# Cricetulus griseus Osteoclast-stimulating factor 1 (Ostf1) [G3ICW1]

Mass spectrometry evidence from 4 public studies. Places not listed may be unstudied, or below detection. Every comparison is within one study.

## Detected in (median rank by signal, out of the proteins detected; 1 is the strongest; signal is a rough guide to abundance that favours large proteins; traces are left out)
• CHO-K1 cells	no. 840 of 4400 (3 studies, 800 to 980)
• CHO cells	no. 600 of 1100 (1 study)
• CHO-K1GS cells	no. 2500 of 4700 (1 study)